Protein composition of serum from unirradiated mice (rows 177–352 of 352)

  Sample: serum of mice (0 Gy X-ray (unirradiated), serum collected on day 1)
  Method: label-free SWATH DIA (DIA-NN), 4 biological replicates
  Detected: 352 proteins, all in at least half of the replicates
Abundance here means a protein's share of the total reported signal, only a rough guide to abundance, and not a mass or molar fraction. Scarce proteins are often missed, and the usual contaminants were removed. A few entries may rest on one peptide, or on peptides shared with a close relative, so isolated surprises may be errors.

177. A2m — 120 ppm
178. Csf1r — 120 ppm
179. Thbs4 — 120 ppm
180. Serpinf1 — 120 ppm
181. Psap — 120 ppm
182. Ces1 — 120 ppm
183. F5 — 120 ppm
184. Vwf — 120 ppm
185. Hspa5 — 120 ppm
186. Elp2 — 120 ppm, detected in 3 of 4
187. Tcn2 — 110 ppm
188. P01643, Ig kappa chain V-V region MOPC 173 — 110 ppm
189. Ctsb — 110 ppm
190. P01636, Ig kappa chain V-V region MOPC 149 — 110 ppm
191. Psmb2 — 110 ppm
192. Cpq — 110 ppm
193. Orm2 — 100 ppm
194. Setdb1 — 100 ppm, detected in 2 of 4
195. Btd — 100 ppm
196. Prkar2a — 100 ppm
197. Pkm — 100 ppm
198. Serpina1e — 100 ppm
199. Gsto1 — 99 ppm
200. Pla2g7 — 97 ppm
201. P01630, Ig kappa chain V-II region 7S34.1 — 96 ppm
202. Prdx2 — 96 ppm
203. Fga — 93 ppm
204. Postn — 91 ppm
205. Sod3 — 90 ppm
206. Efemp1 — 90 ppm
207. Bche — 88 ppm
208. Col1a1 — 86 ppm
209. C1qb — 85 ppm
210. Ces2e — 85 ppm
211. Habp2 — 84 ppm
212. Ubb/Ubc/Rps27a/… — 84 ppm
213. Man1a1 — 83 ppm
214. F13a1 — 79 ppm
215. Igfbp3 — 78 ppm
216. Mup3 — 75 ppm
217. Amy1 — 72 ppm
218. Psma1 — 71 ppm
219. Hp — 71 ppm
220. Reg3b — 69 ppm
221. Spp2 — 68 ppm
222. Igf1 — 67 ppm
223. Mst1 — 67 ppm
224. Col1a2 — 66 ppm
225. Ctla2a — 59 ppm
226. P01660, Ig kappa chain V-III region PC 3741/TEPC 111 — 59 ppm
227. P01662, Ig kappa chain V-III region ABPC 22/PC 9245 — 58 ppm
228. Gapdh — 58 ppm
229. Sod1 — 56 ppm
230. Bpgm — 56 ppm
231. Ace — 56 ppm
232. Apcs — 55 ppm
233. Flt4 — 55 ppm
234. Psma7 — 55 ppm
235. Ckm — 54 ppm
236. Tpi1 — 53 ppm, detected in 3 of 4
237. Ctss — 52 ppm, detected in 3 of 4
238. Clec11a — 51 ppm
239. Vcam1 — 51 ppm
240. Ighv1-62-3/Ighv1-72 — 50 ppm
241. Lbp — 49 ppm
242. Idh1 — 48 ppm
243. P03976, Ig kappa chain V-II region 17S29.1 — 48 ppm
244. Aldoa — 46 ppm
245. H2-Q8 — 46 ppm, detected in 3 of 4
246. Cdh5 — 46 ppm
247. P18525, Ig heavy chain V region 5-84 — 45 ppm, detected in 3 of 4
248. Ighv1-61 — 45 ppm
249. Blmh — 45 ppm
250. Proc — 44 ppm
251. P01750, Ig heavy chain V region 102 — 44 ppm
252. Psmb1 — 44 ppm
253. Lcp1 — 44 ppm
254. Hamp2 — 43 ppm
255. Ca1 — 43 ppm
256. H2-L — 43 ppm, detected in 3 of 4
257. Gpx1 — 42 ppm
258. P01675, Ig kappa chain V-VI region XRPC 44 — 42 ppm
259. Saa1 — 41 ppm, detected in 3 of 4
260. Glycam1 — 41 ppm
261. Olfm1 — 41 ppm
262. P01746, Ig heavy chain V region 93G7 — 41 ppm
263. Cela2a — 40 ppm
264. Tuba1b — 40 ppm
265. Icam1 — 40 ppm
266. Ywhaz — 39 ppm
267. Sell — 38 ppm
268. Ppia — 38 ppm
269. F9 — 37 ppm
270. Serpina7 — 37 ppm
271. Umod — 36 ppm
272. P01804, Ig heavy chain V-III region HPC76 — 36 ppm
273. Ppic — 36 ppm
274. Cela1 — 36 ppm
275. Krtdap — 36 ppm
276. Pigr — 35 ppm
277. Ighv3-6 — 35 ppm
278. Scgb1a1 — 35 ppm
279. Pfn1 — 35 ppm
280. Cst3 — 35 ppm
281. Cycs — 34 ppm
282. P01787, Ig heavy chain V regions TEPC 15/S107/HPCM1/HPCM2/HPCM3 — 33 ppm
283. Psma2 — 33 ppm
284. Lyz2 — 33 ppm
285. Pcyox1 — 33 ppm
286. Ctsd — 32 ppm
287. Psma3 — 32 ppm
288. Slpi — 32 ppm
289. Dbi — 31 ppm
290. Fgg — 31 ppm, detected in 3 of 4
291. P18526, Ig heavy chain V region 345 — 31 ppm, detected in 3 of 4
292. Tgfb1 — 31 ppm, detected in 3 of 4
293. Mmp2 — 30 ppm
294. Rap1b — 30 ppm
295. F7 — 29 ppm
296. Tgfbi — 28 ppm
297. Psma5 — 28 ppm
298. Vcl — 27 ppm
299. Mif — 27 ppm
300. Timp3 — 27 ppm
301. Cfl1 — 26 ppm, detected in 3 of 4
302. Ldha — 26 ppm
303. Lap3 — 26 ppm
304. Prdx1 — 25 ppm
305. Sparcl1 — 25 ppm
306. Eno1 — 24 ppm
307. Ncam1 — 24 ppm
308. Cdh1 — 23 ppm
309. Mb — 23 ppm, detected in 3 of 4
310. Bpifa2 — 22 ppm
311. Loxl1 — 22 ppm
312. Psmb4 — 21 ppm
313. Hspa8 — 20 ppm
314. Tubb4b — 20 ppm
315. Aldh3a1 — 20 ppm, detected in 3 of 4
316. P01652, Ig kappa chain V-V region J606 — 20 ppm, detected in 2 of 4
317. Cd44 — 19 ppm
318. Psmb3 — 19 ppm
319. Nme2 — 18 ppm
320. Ctsz — 17 ppm
321. Slc4a1 — 17 ppm, detected in 3 of 4
322. Amy2a5 — 16 ppm
323. Nucb1 — 16 ppm, detected in 3 of 4
324. Eno3 — 15 ppm, detected in 3 of 4
325. Lipc — 14 ppm, detected in 2 of 4
326. Ptprg — 14 ppm
327. Dkk3 — 14 ppm
328. Dpep2 — 13 ppm
329. Fgb — 13 ppm, detected in 3 of 4
330. Ctsa — 12 ppm
331. P01819, Ig heavy chain V region MOPC 141 — 12 ppm
332. Retnlg — 12 ppm
333. Ctbs — 11 ppm
334. Mmrn1 — 10 ppm
335. Mdh1 — 9.8 ppm, detected in 2 of 4
336. Ighv1-84 — 9.8 ppm, detected in 2 of 4
337. Col3a1 — 9.6 ppm, detected in 2 of 4
338. Gsta4 — 9.4 ppm, detected in 2 of 4
339. Vcp — 9.2 ppm, detected in 2 of 4
340. Eef1a1 — 9.2 ppm, detected in 2 of 4
341. Fasn — 8.8 ppm, detected in 3 of 4
342. Ftl1 — 8.3 ppm, detected in 2 of 4
343. Fabp5 — 6.9 ppm, detected in 2 of 4
344. Fbln5 — 5.7 ppm, detected in 2 of 4
345. Pgk1 — 5.7 ppm, detected in 3 of 4
346. Colec11 — 5.2 ppm, detected in 3 of 4
347. Tagln2 — 5 ppm, detected in 2 of 4
348. Pnp — 5 ppm, detected in 2 of 4
349. Igfbp2 — 4.8 ppm, detected in 2 of 4
350. Taldo1 — 4.8 ppm, detected in 2 of 4
351. P01671, Ig kappa chain V-III region PC 7175 — 3.2 ppm, detected in 2 of 4
352. Pepd — 2.1 ppm, detected in 2 of 4